**Trypanosoma cruzi LysM domain-containing protein (TCDM_07301)**

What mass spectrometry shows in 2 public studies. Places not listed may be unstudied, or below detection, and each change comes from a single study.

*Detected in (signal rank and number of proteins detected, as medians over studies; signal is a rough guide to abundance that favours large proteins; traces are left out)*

• cultured cells: rank 1600 of 3400 (2 studies, 1500 to 1700)

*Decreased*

• metacyclic trypomastigotes vs epimastigotes, in Trypanosoma cruzi Sylvio X10 metacyclic trypomastigotes purified from culture vs Trypanosoma cruzi Sylvio X10 epimastigotes from axenic culture: 1.6x (n=4)
• amastigotes vs epimastigotes, in Trypanosoma cruzi Sylvio X10 amastigotes purified from infected H9-C2 cardiomyocyte cultures vs Trypanosoma cruzi Sylvio X10 epimastigotes from axenic culture: 6.3x (n=4)
• cell-derived trypomastigotes vs epimastigotes, in Trypanosoma cruzi Sylvio X10 cell culture-derived trypomastigotes from infected H9-C2 cardiomyocyte cultures vs Trypanosoma cruzi Sylvio X10 epimastigotes from axenic culture: 2.2x (n=4)